## ACO4 – 1-aminocyclopropane-1-carboxylate oxidase 4 in Arabidopsis thaliana [Q06588]

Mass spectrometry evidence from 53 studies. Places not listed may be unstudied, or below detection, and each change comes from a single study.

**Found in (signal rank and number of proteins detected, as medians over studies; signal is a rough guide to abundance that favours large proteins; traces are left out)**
  leaf epidermis; #220 of 3700 (1 study)
  leaf epidermis (Arabidopsis thaliana with Fusarium graminearum); #260 of 3600 (1 study)
  whole plant; #740 of 4600 (5 studies, 650 to 1600)
  seedling; #740 of 3800 (18 studies, middle half 500 to 1000)
  shoot; #820 of 4400 (5 studies, 390 to 970)
  rosette; #730 of 3100 (4 studies, 280 to 1400)
  leaf; #790 of 2600 (14 studies, middle half 580 to 1100)
  root; #1300 of 6600 (5 studies, 1200 to 5000)
  seedling (Arabidopsis thaliana with Actinacidiphila bryophytorum); #790 of 2400 (1 study)
  seedling (Arabidopsis thaliana with Actinacidiphila cocklensis); #860 of 2400 (1 study)

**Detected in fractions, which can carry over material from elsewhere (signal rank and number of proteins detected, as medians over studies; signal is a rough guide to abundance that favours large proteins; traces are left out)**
  chloroplasts; #710 of 3700 (1 study)
  cotyledon, soluble fraction; #520 of 1800 (1 study)

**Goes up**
  combined high light and chilling stress (72 h) vs control conditions, in Col-0 [rosette leaves of Arabidopsis thaliana Col-0 plants]: 1.6-fold (n=3)
  pNHP1 line vs wild type [leaves of 28-day-old Arabidopsis thaliana plants]: 2.7-fold (n=3)
  pNHP2 line vs wild type [leaves of 28-day-old Arabidopsis thaliana plants]: 3-fold (n=3)
  G. diazotrophicus PAL5 volatiles (21 days) vs no volatiles [roots of Arabidopsis thaliana seedlings]: 2.1-fold (n=3)
  24 h white light vs 0 h (etiolated) [whole seedlings of Arabidopsis thaliana Col-0 grown 3 days in the dark]: 2.7-fold (n=3)
  48 h white light vs 0 h (etiolated) [whole seedlings of Arabidopsis thaliana Col-0 grown 3 days in the dark]: 3.6-fold (n=3)
  72 h white light vs 0 h (etiolated) [whole seedlings of Arabidopsis thaliana Col-0 grown 3 days in the dark]: 4.6-fold (n=3)
  96 h white light vs 0 h (etiolated) [whole seedlings of Arabidopsis thaliana Col-0 grown 3 days in the dark]: 4.5-fold (n=3)
  snap33-1 mutant vs wild type [12-day-old Arabidopsis thaliana seedlings]: 2.2-fold (n=3)
  nitrogen starvation vs control with nitrogen, in atg5 knockout [Arabidopsis thaliana plants]: 1.6-fold (n=4)
  nitrogen starvation vs control with nitrogen, in atg7 knockout [Arabidopsis thaliana plants]: 2.4-fold (n=4)
  nitrogen starvation vs control with nitrogen, in atg8 nine-gene mutant [Arabidopsis thaliana plants]: 2.2-fold (n=4)

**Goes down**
  phosphate vs phosphate-starved [Arabidopsis thaliana suspension cell cultures]: 1.5-fold (n=4)
  10 mM KNO3 vs 1 mM KNO3, in nlp7 mutant [roots of 11-day-old Arabidopsis thaliana seedlings]: 2.2-fold (n=4)
  heat acclimation (37 °C, 4.5 h) vs control 22 °C, wild type [wild-type Arabidopsis thaliana seedlings]: 11-fold (n=3)
  rof1 rof2 double mutant vs wild type, both at 22 °C [rof1 rof2 double mutant Arabidopsis thaliana seedlings vs wild-type Arabidopsis thaliana seedlings]: 4.3-fold (n=3)
  cycloheximide (24 h) vs no cycloheximide (24 h), wild type [15-day-old Arabidopsis thaliana Col-0 seedlings grown on MS agar with 1% sucrose]: 2.2-fold (n=5)

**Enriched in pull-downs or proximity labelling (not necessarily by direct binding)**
  AHA-labelled click enrichment vs no-AHA control [click-enriched newly synthesized proteins from Arabidopsis thaliana seedlings]: 3.2-fold (n=4)